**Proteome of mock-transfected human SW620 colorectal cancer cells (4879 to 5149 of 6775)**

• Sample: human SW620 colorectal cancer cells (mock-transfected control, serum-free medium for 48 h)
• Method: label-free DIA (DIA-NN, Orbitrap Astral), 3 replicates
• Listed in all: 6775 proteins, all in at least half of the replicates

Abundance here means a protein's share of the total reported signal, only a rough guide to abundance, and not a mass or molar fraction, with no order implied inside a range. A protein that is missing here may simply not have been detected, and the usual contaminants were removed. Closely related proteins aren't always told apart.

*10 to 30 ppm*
Gene,Description
ABLIM1,Actin-binding LIM protein 1
ACAD10,Acyl-CoA dehydrogenase family member 10
ACOX3,Peroxisomal acyl-coenzyme A oxidase 3
ACSS2,"Acetyl-coenzyme A synthetase, cytoplasmic"
AGO3,Protein argonaute-3
AHNAK2,Protein AHNAK2
AIF1L,Allograft inflammatory factor 1-like
AMT,"Aminomethyltransferase, mitochondrial"
AP5B1,AP-5 complex subunit beta-1
APOBEC3C,DNA dC->dU-editing enzyme APOBEC-3C
ARHGAP11A,Rho GTPase-activating protein 11A
ARHGEF10,Rho guanine nucleotide exchange factor 10
ARHGEF11,Rho guanine nucleotide exchange factor 11
ARIH2,E3 ubiquitin-protein ligase ARIH2
ARMT1,Damage-control phosphatase ARMT1
ASAP1,"Arf-GAP with SH3 domain, ANK repeat and PH domain-containing protein 1"
ASRGL1,Isoaspartyl peptidase/L-asparaginase
ATF7IP,Activating transcription factor 7-interacting protein 1
ATP13A3,Polyamine-transporting ATPase 13A3
ATP2C1,Calcium-transporting ATPase type 2C member 1
ATRAID,All-trans retinoic acid-induced differentiation factor
ATRIP,ATR-interacting protein
ATXN1L,Ataxin-1-like
AVEN,Cell death regulator Aven
AZGP1,Zinc-alpha-2-glycoprotein
B3GNT2,"N-acetyllactosaminide beta-1,3-N-acetylglucosaminyltransferase 2"
B4GALT1,"Beta-1,4-galactosyltransferase 1"
B4GALT7,"Beta-1,4-galactosyltransferase 7"
BAZ2A,Bromodomain adjacent to zinc finger domain protein 2A
BCKDHB,"2-oxoisovalerate dehydrogenase subunit beta, mitochondrial"
BICD1,Protein bicaudal D homolog 1
BNIP2,BCL2/adenovirus E1B 19 kDa protein-interacting protein 2
BORCS6,BLOC-1-related complex subunit 6
BPHL,Serine hydrolase BPHL
BRAP,BRCA1-associated protein
C1orf52,UPF0690 protein C1orf52
CABIN1,Calcineurin-binding protein cabin-1
CACHD1,VWFA and cache domain-containing protein 1
CAP2,Adenylyl cyclase-associated protein 2
CAVIN2,Caveolae-associated protein 2
CCDC9,Coiled-coil domain-containing protein 9
CDCA2,Cell division cycle-associated protein 2
CDH13,Cadherin-13
CEP170B,Centrosomal protein of 170 kDa protein B
CEP43,Centrosomal protein 43
CFAP36,Cilia- and flagella-associated protein 36
CFAP97,Cilia- and flagella-associated protein 97
CHAF1A,Chromatin assembly factor 1 subunit A
CHCHD1,Small ribosomal subunit protein mS37
CHD3,Chromodomain-helicase-DNA-binding protein 3
CHST14,Carbohydrate sulfotransferase 14
CIC,Protein capicua homolog
COL6A1,Collagen alpha-1(VI) chain
COMP,Cartilage oligomeric matrix protein
COQ4,"Ubiquinone biosynthesis protein COQ4 homolog, mitochondrial"
COQ8A,"Atypical kinase COQ8A, mitochondrial"
COX19,Cytochrome c oxidase assembly protein COX19
CPTP,Ceramide-1-phosphate transfer protein
CRYBG2,Beta/gamma crystallin domain-containing protein 2
CRYL1,Lambda-crystallin homolog
CSNK1E,Casein kinase I isoform epsilon
CTDSPL2,CTD small phosphatase-like protein 2
CXXC5,CXXC-type zinc finger protein 5
D2HGDH,"D-2-hydroxyglutarate dehydrogenase, mitochondrial"
DDT,D-dopachrome decarboxylase
DDX12P,Putative ATP-dependent DNA helicase DDX12
DMXL1,DmX-like protein 1
DNA2,DNA replication ATP-dependent helicase/nuclease DNA2
DOCK11,Dedicator of cytokinesis protein 11
DPY19L1,Protein C-mannosyl-transferase DPY19L1
DROSHA,Ribonuclease 3
DTX3L,E3 ubiquitin-protein ligase DTX3L
EOGT,EGF domain-specific O-linked N-acetylglucosamine transferase
EPHX2,Bifunctional epoxide hydrolase 2
ESCO1,N-acetyltransferase ESCO1
FAM120B,Constitutive coactivator of peroxisome proliferator-activated receptor gamma
FAM3A,Protein FAM3A
FAM76B,Protein FAM76B
FAM98C,Protein FAM98C
FBXL15,F-box/LRR-repeat protein 15
FBXO2,F-box only protein 2
FHIP1B,FHF complex subunit HOOK-interacting protein 1B
FNDC3B,Fibronectin type III domain-containing protein 3B
GCFC2,Intron Large complex component GCFC2
GDF15,Growth/differentiation factor 15
GK,Glycerol kinase
GLRX2,"Glutaredoxin-2, mitochondrial"
GLS2,"Glutaminase liver isoform, mitochondrial"
GNPAT,Dihydroxyacetone phosphate acyltransferase
GNPTG,N-acetylglucosamine-1-phosphotransferase subunit gamma
GOSR2,Golgi SNAP receptor complex member 2
GPATCH11,G patch domain-containing protein 11
GPC1,Glypican-1
GPSM2,G-protein-signaling modulator 2
GSTCD,Glutathione S-transferase C-terminal domain-containing protein
GTF2H3,General transcription factor IIH subunit 3
GXYLT1,Glucoside xylosyltransferase 1
HACL1,2-hydroxyacyl-CoA lyase 1
HAUS4,HAUS augmin-like complex subunit 4
HAUS8,HAUS augmin-like complex subunit 8
HEATR5A,HEAT repeat-containing protein 5A
HGD,"Homogentisate 1,2-dioxygenase"
HID1,Protein HID1
HMCES,Abasic site processing protein HMCES
HPS3,BLOC-2 complex member HPS3
IFT74,Intraflagellar transport protein 74 homolog
INO80C,INO80 complex subunit C
INO80E,INO80 complex subunit E
INPP5K,Inositol polyphosphate 5-phosphatase K
ITPRIP,"Inositol 1,4,5-trisphosphate receptor-interacting protein"
JPH1,Junctophilin-1
KIAA0930,Uncharacterized protein KIAA0930
KIDINS220,Kinase D-interacting substrate of 220 kDa
KIF18B,Kinesin-like protein KIF18B
KIF20A,Kinesin-like protein KIF20A
KMT2D,Histone-lysine N-methyltransferase 2D
KNL1,Outer kinetochore KNL1 complex subunit KNL1
KPNA5,Importin subunit alpha-6
LIG4,DNA ligase 4
LMBR1,Limb region 1 protein homolog
LRRC41,Leucine-rich repeat-containing protein 41
LRRC42,Leucine-rich repeat-containing protein 42
LSM2,U6 snRNA-associated Sm-like protein LSm2
MANBA,Beta-mannosidase
MAP3K2,Mitogen-activated protein kinase kinase kinase 2
MAP4K4,Mitogen-activated protein kinase kinase kinase kinase 4
MAPK8,Mitogen-activated protein kinase 8
MBOAT2,Membrane-bound glycerophospholipid O-acyltransferase 2
MCRIP2,MAPK regulated corepressor interacting protein 2
MED22,Mediator of RNA polymerase II transcription subunit 22
MEST,Mesoderm-specific transcript homolog protein
METTL5,rRNA N(6)-adenosine-methyltransferase METTL5
MIS18A,Protein Mis18-alpha
MKKS,Alternative protein MKKS
MON2,Protein MON2 homolog
MPC2,Mitochondrial pyruvate carrier 2
MRPS18A,Large ribosomal subunit protein mL66
MST1R,Macrophage-stimulating protein receptor
MTCL2,Microtubule cross-linking factor 2
MTG2,Mitochondrial ribosome-associated GTPase 2
MTX3,Metaxin-3
MYO19,Unconventional myosin-XIX
NAGLU,Alpha-N-acetylglucosaminidase
NAV2,Neuron navigator 2
NCAPH2,Condensin-2 complex subunit H2
NCOA2,Nuclear receptor coactivator 2
NCOA6,Nuclear receptor coactivator 6
NHSL3,NHS-like protein 3
NMT2,Glycylpeptide N-tetradecanoyltransferase 2
NR2C2,Nuclear receptor subfamily 2 group C member 2
NRP1,Neuropilin-1
NSMAF,Protein FAN
NUF2,Kinetochore protein Nuf2
ORC1,Origin recognition complex subunit 1
P4HA2,Prolyl 4-hydroxylase subunit alpha-2
PACS1,Phosphofurin acidic cluster sorting protein 1
PALLD,Palladin
PAM,Peptidyl-glycine alpha-amidating monooxygenase
PANX1,Pannexin-1
PARP10,Protein mono-ADP-ribosyltransferase PARP10
PAXX,Protein PAXX
PCK1,"Phosphoenolpyruvate carboxykinase, cytosolic [GTP]"
PCYOX1L,Prenylcysteine oxidase 1-like
PFKFB4,"6-phosphofructo-2-kinase/fructose-2,6-bisphosphatase 4"
PHC3,Polyhomeotic-like protein 3
PI4K2A,Phosphatidylinositol 4-kinase type 2-alpha
PIAS4,E3 SUMO-protein ligase PIAS4
PKMYT1,Membrane-associated tyrosine- and threonine-specific cdc2-inhibitory kinase
PLEKHA2,Pleckstrin homology domain-containing family A member 2
PNPLA4,Patatin-like phospholipase domain-containing protein 4
POLB,DNA polymerase beta
POLR3K,DNA-directed RNA polymerase III subunit RPC10
PPIL3,Peptidyl-prolyl cis-trans isomerase-like 3
PPP6R2,Serine/threonine-protein phosphatase 6 regulatory subunit 2
PTAR1,Protein prenyltransferase alpha subunit repeat-containing protein 1
PTPRF,Receptor-type tyrosine-protein phosphatase F
PTPRJ,Receptor-type tyrosine-protein phosphatase eta
PUM2,Pumilio homolog 2
RABEP2,Rab GTPase-binding effector protein 2
RABGAP1L,Rab GTPase-activating protein 1-like
RAD18,E3 ubiquitin-protein ligase RAD18
RAD54L,DNA repair and recombination protein RAD54-like
RALGAPA2,Ral GTPase-activating protein subunit alpha-2
RAMAC,RNA guanine-N7 methyltransferase activating subunit
RAPGEF6,Rap guanine nucleotide exchange factor 6
RIOK2,Serine/threonine-protein kinase RIO2
RMI1,RecQ-mediated genome instability protein 1
RNASEH2C,Ribonuclease H2 subunit C
RPP40,Ribonuclease P protein subunit p40
SCAMP1,Secretory carrier-associated membrane protein 1
SCPEP1,Retinoid-inducible serine carboxypeptidase
SELENOT,Thioredoxin reductase-like selenoprotein T
SETD2,Histone-lysine N-methyltransferase SETD2
SGO2,Shugoshin 2
SH3BGRL2,SH3 domain-binding glutamic acid-rich-like protein 2
SHKBP1,SH3KBP1-binding protein 1
SHOC2,Leucine-rich repeat protein SHOC-2
SIPA1L3,Signal-induced proliferation-associated 1-like protein 3
SIRT2,NAD-dependent protein deacetylase sirtuin-2
SKI,Ski oncogene
SLC17A5,Sialin
SLC25A25,Mitochondrial adenyl nucleotide antiporter SLC25A25
SLC25A29,Mitochondrial basic amino acids transporter
SLC33A1,Acetyl-coenzyme A transporter 1
SLC9A7,Sodium/hydrogen exchanger 7
SMC5,Structural maintenance of chromosomes protein 5
SMG1,Serine/threonine-protein kinase SMG1
SMPDL3B,Acid sphingomyelinase-like phosphodiesterase 3b
SPAG1,Sperm-associated antigen 1
SPC24,Kinetochore protein Spc24
SPC25,Kinetochore protein Spc25
SPG7,Mitochondrial inner membrane m-AAA protease component paraplegin
SQSTM1,Sequestosome-1
STK32C,Serine/threonine-protein kinase 32C
STRIP1,Striatin-interacting protein 1
STX16,Syntaxin-16
SULT1A1,Sulfotransferase 1A1
SURF1,Surfeit locus protein 1
SYNGR1,Synaptogyrin-1
SYNRG,Synergin gamma
TADA3,Transcriptional adapter 3
TAF4,Transcription initiation factor TFIID subunit 4
TANGO6,Transport and Golgi organization protein 6 homolog
TAOK3,Serine/threonine-protein kinase TAO3
TAPT1,Transmembrane anterior posterior transformation protein 1 homolog
TBC1D13,TBC1 domain family member 13
TDP1,Tyrosyl-DNA phosphodiesterase 1
TDRD3,Tudor domain-containing protein 3
TFDP1,Transcription factor Dp-1
TIMM13,Mitochondrial import inner membrane translocase subunit Tim13
TMED8,Protein TMED8
TMEM132A,Transmembrane protein 132A
TMEM68,DGAT1/2-independent enzyme synthesizing storage lipids
TNFRSF10A,Tumor necrosis factor receptor superfamily member 10A
TNK1,Non-receptor tyrosine-protein kinase TNK1
TNRC6B,Trinucleotide repeat-containing gene 6B protein
TOR1B,Torsin-1B
TOR4A,Torsin-4A
TRIM21,E3 ubiquitin-protein ligase TRIM21
TRMT13,tRNA:m(4)X modification enzyme TRM13 homolog
TRMT61B,"tRNA (adenine(58)-N(1))-methyltransferase, mitochondrial"
TSC2,Tuberin
TSPAN13,Tetraspanin-13
TSPAN15,Tetraspanin-15
TSR2,Pre-rRNA-processing protein TSR2 homolog
TTC21B,Tetratricopeptide repeat protein 21B
TUSC2,Tumor suppressor candidate 2
TUT1,Speckle targeted PIP5K1A-regulated poly(A) polymerase
TXNL4B,Thioredoxin-like protein 4B
UBXN6,UBX domain-containing protein 6
UEVLD,Ubiquitin-conjugating enzyme E2 variant 3
UFSP2,Ufm1-specific protease 2
UHRF2,E3 ubiquitin-protein ligase UHRF2
UIMC1,BRCA1-A complex subunit RAP80
UQCC4,Ubiquinol-cytochrome c reductase complex assembly factor 4
VPS37B,Vacuolar protein sorting-associated protein 37B
VRK3,Serine/threonine-protein kinase VRK3
WASL,Actin nucleation-promoting factor WASL
WDR46,WD repeat-containing protein 46
WEE1,Wee1-like protein kinase
WLS,Protein wntless homolog
WNK2,Serine/threonine-protein kinase WNK2
WWP1,NEDD4-like E3 ubiquitin-protein ligase WWP1
YEATS2,YEATS domain-containing protein 2
ZBED1,E3 SUMO-protein ligase ZBED1
ZCCHC17,Zinc finger CCHC domain-containing protein 17
ZCCHC4,rRNA N(6)-adenosine-methyltransferase ZCCHC4
ZDHHC17,Palmitoyltransferase ZDHHC17
ZFC3H1,Zinc finger C3H1 domain-containing protein
ZNF143,Zinc finger protein 143
ZNF324,Zinc finger protein 324A